# Homo sapiens Prolyl endopeptidase-like (PREPL) (entries 1 to 282 of 565)

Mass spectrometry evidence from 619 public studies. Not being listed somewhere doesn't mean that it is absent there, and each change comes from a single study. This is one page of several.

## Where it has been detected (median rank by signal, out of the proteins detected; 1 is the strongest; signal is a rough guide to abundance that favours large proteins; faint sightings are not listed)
- patient-derived tumoroids | no. 33 of 6600 (1 study)
- dorsolateral prefrontal cortex | no. 570 of 2800 (1 study)
- CA1 region of hippocampus | no. 930 of 5300 (1 study)
- dentate gyrus | no. 930 of 4900 (1 study)
- white matter | no. 820 of 3600 (3 studies, 500 to 1600)
- HFFF-TERT fibroblasts (Homo sapiens with human cytomegalovirus) | no. 1100 of 5800 (1 study)
- iPSC-derived neuronal cells | no. 1300 of 7600 (1 study)
- occipital cortex | no. 930 of 3800 (1 study)
- entorhinal cortex | no. 1100 of 4800 (1 study)
- premotor cortex | no. 940 of 3700 (1 study)
- hippocampus | no. 1000 of 4200 (3 studies, 950 to 1100)
- amygdala | no. 650 of 1700 (1 study)
- cerebral cortex | no. 1200 of 5500 (5 studies, 820 to 1700)
- perirhinal cortex | no. 1100 of 4900 (1 study)
- mammary epithelial and breast cancer cell lines | no. 1100 of 4300 (1 study)
- cultured breast cell line | no. 1400 of 6900 (1 study)
- GSC456 glioblastoma stem cells | no. 1400 of 7000 (1 study)
- aortic endothelial cells | no. 1500 of 8600 (1 study)
- cortical neurons | no. 760 of 2200 (1 study)
- cardiac endothelial cells | no. 1500 of 8400 (1 study)
- frontal cortex | no. 1000 of 3700 (5 studies, 450 to 1300)
- differentiated neural progenitor cells | no. 1300 of 5900 (1 study)
- brain endothelial cells | no. 1600 of 8500 (1 study)
- midbrain organoids | no. 1100 of 4400 (2 studies, 930 to 1300)
- hippocampal graft (Homo sapiens with Mus musculus) | no. 1500 of 7600 (1 study)
- blood outgrowth endothelial cells | no. 1700 of 8300 (1 study)
- MAST109 cells | no. 1700 of 8700 (1 study)
- kidney endothelial cells | no. 1700 of 8500 (1 study)
- substantia nigra | no. 1300 of 5000 (2 studies, 1300 to 1400)
- lung endothelial cells | no. 1700 of 8500 (1 study)
- KMS-34 cells | no. 1300 of 4700 (1 study)
- meninges | no. 930 of 2400 (1 study)
- iPSC-derived neural cells | no. 1700 of 8300 (1 study)
- OPM-2 cells | no. 1700 of 8100 (1 study)
- MO3.13 cells | no. 1100 of 3200 (1 study)
- sensorimotor cortex | no. 1100 of 3200 (1 study)
- liver endothelial cells | no. 1800 of 8400 (1 study)
- prefrontal cortex | no. 800 of 1600 (3 studies, 400 to 980)
- parietal cortex | no. 1200 of 3700 (1 study)
- cerebellum | no. 1200 of 3700 (5 studies, 570 to 1600)
- left ventricle myocardium | no. 1000 of 2700 (1 study)
- retinal pigment epithelium | no. 1700 of 7100 (1 study)
- temporal lobe | no. 1300 of 3800 (1 study)
- GP2d cells | no. 1600 of 6200 (1 study)
- MRC-5 cells | no. 1600 of 5900 (1 study)
- middle temporal gyrus | no. 1200 of 3200 (1 study)
- fibroblasts (Homo sapiens with Murine respirovirus) | no. 1800 of 7300 (1 study)
- iPSC-derived cortical neurons | no. 1600 of 5500 (2 studies, 200 to 2900)
- coronary artery smooth muscle cells | no. 1300 of 4000 (1 study)
- neuroblastoma cells | no. 1300 of 3800 (1 study)
- KCNR cells | no. 2000 of 8700 (1 study)
- iPSC-derived dopaminergic neurons | no. 2000 of 8800 (1 study)
- NCI-H660 cells | no. 2200 of 9500 (1 study)
- Mast97 cells | no. 2100 of 8700 (1 study)
- cortical organoids | no. 1600 of 4900 (4 studies, 1100 to 1900)
- Ramos cells | no. 1900 of 6600 (3 studies, 900 to 3300)
- brainstem | no. 1500 of 4000 (1 study)
- HaCaT cells (Homo sapiens with Human alphaherpesvirus 1) | no. 1800 of 5800 (1 study)
- renal proximal tubular epithelial cells (Homo sapiens with BK polyomavirus) | no. 2000 of 7500 (1 study)
- HFFF2 cells | no. 1900 of 6700 (1 study)
- brain | no. 1600 of 4900 (4 studies, 620 to 3600)
- 293T cells (Homo sapiens with Severe acute respiratory syndrome coronavirus 2) | no. 2100 of 7600 (1 study)
- low-grade serous ovarian cancer cells | no. 1400 of 3400 (1 study)
- MRC-5 cells (Homo sapiens with Simian adenovirus Y25 with Severe acute respiratory syndrome coronavirus 2) | no. 1800 of 5900 (1 study)
- renal proximal tubular epithelial cells | no. 2100 of 7500 (1 study)
- right ventricle myocardium | no. 1200 of 2600 (1 study)
- urothelial cells (Homo sapiens with BK polyomavirus) | no. 2100 of 7500 (1 study)
- BE(2)-C cells | no. 1800 of 5400 (2 studies, 1700 to 1900)
- NALM-6 cells | no. 2200 of 8100 (1 study)
- mammary xenograft tumor (Homo sapiens with Mus musculus) | no. 2200 of 8100 (1 study)
- paraganglioma | no. 1400 of 3500 (1 study)
- iPSC-derived midbrain dopaminergic neurons | no. 2000 of 6800 (2 studies, 1000 to 3000)
- urothelial cells | no. 2100 of 7500 (1 study)
- SK-N-BE(2) cells (Homo sapiens with Human alphaherpesvirus 3) | no. 1900 of 5600 (1 study)
- iPSC-derived retinal pigment epithelium | no. 2200 of 7600 (1 study)
- neural stem cells | no. 2300 of 8400 (2 studies, 2100 to 2500)
- temporal cortex | no. 1800 of 4800 (2 studies, 1700 to 1800)
- BJ fibroblasts | no. 1300 of 2500 (1 study)
- WM239A cells | no. 2200 of 7200 (1 study)
- fibroblasts (Homo sapiens with human cytomegalovirus) | no. 2100 of 6600 (1 study)
- HCCLM3 cells | no. 2000 of 5800 (1 study)
- U-87 MG cells | no. 2300 of 7400 (3 studies, 1000 to 4400)
- left atrium | no. 2000 of 5300 (1 study)
- hTERT RPE-1 cells | no. 2300 of 7100 (3 studies, 1600 to 2600)
- LS1034 cells | no. 2400 of 7900 (1 study)
- A549 cells (Homo sapiens with Simian adenovirus Y25 with Severe acute respiratory syndrome coronavirus 2) | no. 2200 of 6400 (1 study)
- mesenchymal stem cells | no. 2200 of 6300 (3 studies, 1800 to 2900)
- iPSC-derived astrocytes (Homo sapiens with JC polyomavirus) | no. 2400 of 7600 (1 study)
- OV81.2 cells | no. 2300 of 7200 (1 study)
- 293T cells | no. 2000 of 5400 (2 studies, 2000 to 2100)
- WPMY-1 cells | no. 1500 of 3100 (1 study)
- iPSC-derived neurons | no. 2300 of 6900 (5 studies, 1100 to 4400)
- A-498 cells | no. 2400 of 7400 (1 study)
- HEK293T cells (Homo sapiens with Severe acute respiratory syndrome coronavirus 2) | no. 2000 of 5200 (1 study)
- AML cells | no. 2200 of 6200 (2 studies, 1800 to 2600)
- MFM223 and MDA-MB-231 cells | no. 2300 of 6900 (1 study)
- pancreatic islets | no. 2300 of 6900 (1 study)
- HFFF-TERT fibroblasts | no. 2300 of 6900 (2 studies, 2100 to 2600)
- skeletal muscle | no. 2000 of 5100 (1 study)
- SK-N-BE(2) cells | no. 2300 of 6600 (2 studies, 1600 to 2900)
- induced neurons | no. 2300 of 6700 (4 studies, 1100 to 3400)
- Huh7 cells (Homo sapiens with Severe acute respiratory syndrome coronavirus 2) | no. 2500 of 7600 (1 study)
- SH-SY5Y cells | no. 2500 of 7500 (13 studies, middle half 2200 to 3200)
- SK-N-BE(2)-C cells | no. 2000 of 4700 (1 study)
- HFFF-TERT fibroblasts (Homo sapiens with Vaccinia virus) | no. 2400 of 6900 (2 studies, 2100 to 2600)
- germinal vesicle oocytes | no. 2200 of 6000 (1 study)
- HAP1 cells | no. 2400 of 7100 (11 studies, middle half 2000 to 2800)
- 2-cell embryo | no. 2300 of 6100 (1 study)
- stem cell-derived cardiomyocyte aggregates | no. 1800 of 4000 (1 study)
- neural progenitor cells | no. 2400 of 6500 (4 studies, 1300 to 3600)
- THP-1 macrophages (Homo sapiens with Vaccinia virus) | no. 2500 of 7200 (1 study)
- cultured cancer cells | no. 2700 of 8300 (1 study)
- NCI-H1568 cells | no. 2500 of 7200 (1 study)
- LP-1 cells | no. 2600 of 8100 (1 study)
- PANC-1 cells | no. 2500 of 7200 (4 studies, 1700 to 3600)
- glioblastoma tumor | no. 1600 of 3100 (1 study)
- embryonic stem cells | no. 2900 of 9300 (2 studies, 2600 to 3100)
- dental pulp stem cells | no. 2000 of 4400 (1 study)
- BLM cells | no. 2600 of 7700 (1 study)
- HaCaT cells | no. 2700 of 8400 (3 studies, 1500 to 5500)
- BT-549 cells | no. 2500 of 7000 (3 studies, 1800 to 3400)
- neurons | no. 2300 of 5800 (1 study)
- telencephalic organoids | no. 2300 of 5900 (1 study)
- MCF7 and T47D cells | no. 2600 of 7400 (1 study)
- mesangial cells | no. 2500 of 6800 (1 study)
- olfactory bulb | no. 1700 of 3000 (2 studies, 1100 to 2200)
- cerebral organoids | no. 2400 of 6500 (6 studies, 1000 to 3700)
- bone marrow stromal stem cells | no. 1800 of 3700 (1 study)
- U2OS cells | no. 2600 of 7000 (10 studies, middle half 2000 to 3000)
- glioblastoma cells | no. 2500 of 6800 (4 studies, 1600 to 4100)
- H441 cells | no. 2700 of 7600 (1 study)
- lymphoma cell lines | no. 2900 of 9100 (1 study)
- K562 cells | no. 2600 of 6900 (16 studies, middle half 2000 to 3000)
- colorectal cancer organoids | no. 2500 of 6300 (2 studies, 1700 to 3200)
- SK-MEL-28 cells | no. 3300 of 11000 (1 study)
- kidney tubular epithelial cells | no. 3000 of 9200 (1 study)
- HFFF-TERT fibroblasts (Homo sapiens with Human betaherpesvirus 5) | no. 2600 of 7000 (2 studies, 2500 to 2800)
- left atrial appendage | no. 1500 of 2200 (1 study)
- right atrium | no. 2300 of 5200 (2 studies, 2200 to 2500)
- glioblastoma stem cells | no. 1900 of 3400 (1 study)
- pheochromocytoma cells | no. 1900 of 3600 (1 study)
- LNCaP AI cells | no. 2700 of 6700 (1 study)
- OVCAR-8 cells | no. 2600 of 6600 (1 study)
- U1 cells (Homo sapiens with Human immunodeficiency virus 1) | no. 2600 of 6400 (1 study)
- head and neck squamous cell carcinoma tumor | no. 3100 of 9200 (1 study)
- JJN-3 cells | no. 3000 of 8400 (1 study)
- choroid plexus organoids | no. 2600 of 6300 (1 study)
- AsPC-1 cells | no. 2700 of 6700 (1 study)
- pluripotent stem cell-derived neurons | no. 2100 of 4100 (1 study)
- hESC-derived organoids | no. 2800 of 7200 (1 study)
- RPE1 cells | no. 2400 of 5100 (2 studies, 1800 to 2900)
- heart left ventricle | no. 2700 of 6800 (2 studies, 1600 to 3800)
- RKO cells | no. 2500 of 5900 (7 studies, 1700 to 3600)
- SCaBER cells | no. 2400 of 5400 (1 study)
- LUHMES cells | no. 2300 of 4700 (2 studies, 2100 to 2500)
- TT cells | no. 3000 of 8100 (1 study)
- HEK293T cells | no. 2500 of 5700 (32 studies, middle half 2000 to 2900)
- 1321N1 cells | no. 3500 of 11000 (1 study)
- 1BR3-hTERT cells | no. 2900 of 7400 (1 study)
- Flp-In 293 cells | no. 2900 of 7700 (1 study)
- ES-2 cells | no. 2300 of 4800 (1 study)
- SUIT-2 cells | no. 1700 of 2500 (1 study)
- HEK293 cells | no. 2700 of 6600 (37 studies, middle half 2100 to 3300)
- KURAMOCHI cells | no. 2400 of 5100 (1 study)
- A673 cells | no. 2600 of 5900 (2 studies, 1600 to 3500)
- stem cell-derived cerebral organoids | no. 2500 of 5600 (1 study)
- valve interstitial cells | no. 2900 of 7600 (1 study)
- T47D cells | no. 2400 of 5200 (6 studies, 2000 to 2700)
- pancreatic neuroendocrine neoplasm | no. 2800 of 7000 (1 study)
- cardiac organoids | no. 2800 of 6600 (1 study)
- VCaP cells | no. 2700 of 6300 (2 studies, 1800 to 3600)
- QBI-293 cells | no. 2900 of 7000 (1 study)
- foreskin fibroblasts | no. 2900 of 7200 (1 study)
- OCI-Ly1 cells | no. 3100 of 7900 (1 study)
- lung | no. 3200 of 8800 (3 studies, 3100 to 4400)
- Merkel cell carcinoma xenograft tumor (Homo sapiens with Mus musculus) | no. 3600 of 11000 (1 study)
- CHME3 cells | no. 2100 of 3800 (1 study)
- double-positive cells | no. 2600 of 5800 (1 study)
- pericytes | no. 2800 of 6500 (1 study)
- bone marrow mesenchymal stem cells | no. 2900 of 7100 (1 study)
- RPMI-8226 cells | no. 2800 of 6200 (2 studies, 2100 to 3400)
- NLF cells | no. 2100 of 3600 (1 study)
- UM-UC-3 cells | no. 2300 of 4100 (2 studies, 1600 to 2900)
- 22Rv1 cells | no. 2900 of 6700 (3 studies, 2600 to 4600)
- PC-3 cells | no. 3000 of 7200 (6 studies, 1100 to 4400)
- medulla oblongata | no. 1900 of 2900 (1 study)
- SK-N-SH cells (Homo sapiens with Severe acute respiratory syndrome coronavirus 2) | no. 2400 of 4600 (1 study)
- KM12L4a cells | no. 2700 of 5600 (1 study)
- BT-474 cells | no. 2700 of 5800 (4 studies, 2400 to 5600)
- Hs 578T cells | no. 2700 of 5600 (2 studies, 2600 to 2800)
- Caco-2 cells | no. 3000 of 6800 (3 studies, 980 to 3000)
- osteosarcoma cells | no. 3000 of 7100 (1 study)
- LM3 cells | no. 2600 of 5300 (1 study)
- OV231 cells | no. 3100 of 7200 (1 study)
- A549 cells (Homo sapiens with Influenza A virus) | no. 3400 of 8800 (2 studies, 3100 to 3700)
- pancreatic cancer cells | no. 3100 of 7000 (2 studies, 3000 to 3200)
- THP-1 macrophages | no. 2900 of 6300 (2 studies, 2400 to 3400)
- RH36 cells | no. 2400 of 4300 (1 study)
- D283 Med cells | no. 3600 of 9600 (1 study)
- brain organoids (Homo sapiens with Oropouche virus) | no. 2600 of 5200 (1 study)
- high-grade glioma | no. 2500 of 4600 (1 study)
- OMM2.5 cells | no. 2100 of 3400 (1 study)
- SUM159PT cells | no. 2700 of 5600 (3 studies, 2400 to 3400)
- cancer cell lines | no. 3100 of 6900 (2 studies, 2600 to 3500)
- RC-K8 cells | no. 3200 of 7800 (1 study)
- A549 cells | no. 3000 of 6700 (18 studies, middle half 2600 to 3400)
- BT40 cells | no. 2500 of 4600 (1 study)
- NCI-H929 cells | no. 3400 of 8500 (1 study)
- MelJuSo cells | no. 3000 of 6700 (1 study)
- Panc 10.05 cells | no. 2700 of 5500 (1 study)
- iPSC-derived astrocytes | no. 3100 of 6800 (4 studies, 2500 to 3100)
- SNU-C5 cells (Homo sapiens with Escherichia coli) | no. 3600 of 9100 (1 study)
- MDA-MB-231-LM2 cells | no. 2800 of 5600 (1 study)
- pericytes (Homo sapiens with Human immunodeficiency virus 1 with Severe acute respiratory syndrome coronavirus 2) | no. 3000 of 6500 (1 study)
- SW620 cells | no. 3100 of 6800 (3 studies, 2100 to 4200)
- iPSC-derived midbrain progenitor cells | no. 3000 of 6700 (1 study)
- SNU-C5 cells | no. 3300 of 8000 (1 study)
- BT-20 cells | no. 3400 of 8100 (1 study)
- DAOY cells | no. 2900 of 5900 (2 studies, 2400 to 3400)
- Caco-2 cells (Homo sapiens with Severe acute respiratory syndrome coronavirus 2) | no. 2900 of 6100 (2 studies, 2800 to 3100)
- osteoblasts | no. 3200 of 7100 (1 study)
- BJ-5ta cells | no. 3000 of 6400 (1 study)
- LS180 cells | no. 3900 of 11000 (1 study)
- interventricular septum | no. 2800 of 5400 (1 study)
- Calu-3 cells (Homo sapiens with Severe acute respiratory syndrome coronavirus 2) | no. 3200 of 7400 (3 studies, 3000 to 4300)
- H9 embryonic stem cells | no. 2500 of 4600 (1 study)
- HFFF2 cells (Homo sapiens with Human betaherpesvirus 5) | no. 3100 of 6800 (1 study)
- GAMG cells | no. 3200 of 7000 (2 studies, 2900 to 3400)
- SW1990 cells | no. 3200 of 7000 (1 study)
- lentoid bodies | no. 3500 of 8700 (1 study)
- pericytes (Homo sapiens with Severe acute respiratory syndrome coronavirus 2) | no. 3100 of 6500 (1 study)
- patient-derived glioblastoma cells | no. 2400 of 4100 (1 study)
- MD55A3 cells | no. 3300 of 7700 (1 study)
- KM12 cells | no. 2500 of 4300 (1 study)
- T-REx-293 cells | no. 3200 of 7100 (2 studies, 2800 to 3600)
- MCF-7 cells | no. 3200 of 7000 (16 studies, middle half 2800 to 4000)
- HCT116 cells | no. 3100 of 6700 (17 studies, middle half 2700 to 3800)
- thoracic aorta | no. 3200 of 6800 (1 study)
- SK-OV-3 cells | no. 2700 of 4900 (2 studies, 2300 to 3100)
- NCI-H2030 cells | no. 3100 of 6500 (2 studies, 2500 to 3700)
- SW1463 cells | no. 3600 of 8600 (1 study)
- HEK293 Flp-In cells | no. 3600 of 8400 (1 study)
- RD cells | no. 3400 of 7700 (2 studies, 2400 to 4400)
- PEO1 cells | no. 3100 of 6300 (1 study)
- QH cells | no. 2300 of 3500 (1 study)
- Expi293F cells | no. 2300 of 3400 (1 study)
- SK-BR-3 cells | no. 2900 of 5600 (1 study)
- melanoma | no. 3400 of 7400 (2 studies, 2400 to 4300)
- umbilical vein endothelial cells | no. 3200 of 6500 (1 study)
- HUVEC | no. 3400 of 7500 (4 studies, 1800 to 5100)
- Jurkat cells | no. 3200 of 6700 (12 studies, middle half 2700 to 4000)
- OCI-AML3 cells | no. 2600 of 4500 (2 studies, 1500 to 3800)
- KM12C cells | no. 3200 of 6800 (1 study)
- myocardium | no. 3100 of 6000 (1 study)
- LM2 cells | no. 3400 of 7400 (1 study)
- induced pluripotent stem cells | no. 3500 of 7700 (12 studies, middle half 2700 to 3800)
- ARPE-19 cells | no. 3600 of 8300 (1 study)
- low-grade serous ovarian carcinoma cell lines | no. 2900 of 5500 (1 study)
- A549-ACE2 cells (Homo sapiens with Severe acute respiratory syndrome coronavirus 2) | no. 2900 of 5200 (1 study)
- H4 neuroglioma cells | no. 2300 of 3500 (1 study)
- DLD-1 cells | no. 3800 of 8900 (3 studies, 2900 to 5400)
- Flp-In T-REx 293 cells | no. 3700 of 8300 (1 study)
- cardiac fibroblasts | no. 2500 of 3900 (1 study)
- K029A cells | no. 3300 of 6600 (1 study)
- SW480 cells | no. 3500 of 7400 (6 studies, 1900 to 4300)
- heart | no. 2600 of 4200 (1 study)
- OE33 cells | no. 2400 of 3700 (1 study)
- iPSC-derived cardiomyocytes | no. 3300 of 6500 (3 studies, 2500 to 4700)
- THP-1 cells | no. 3200 of 6100 (7 studies, 2200 to 4100)
- hepatic stellate cells | no. 3300 of 6400 (1 study)
- left ventricle | no. 3200 of 6200 (3 studies, 2000 to 4200)
- glioma stem cells | no. 3800 of 8500 (2 studies, 3200 to 4300)
- iPSC-derived microglia | no. 3300 of 6500 (1 study)
- HUVEC-CS cells | no. 3100 of 5900 (1 study)
- embryoid bodies | no. 3500 of 7200 (1 study)
- SaOS-2 cells | no. 3500 of 7000 (1 study)
- MEL202 R625G-DEG cells | no. 3700 of 7900 (1 study)
- synovial membrane | no. 3500 of 7000 (1 study)
- HMC3 cells | no. 3800 of 8200 (1 study)
- JHOC-5 cells | no. 3500 of 6900 (2 studies, 2800 to 4100)
- H4 cells | no. 3000 of 5100 (1 study)
- SIG-M5 cells | no. 3200 of 5800 (1 study)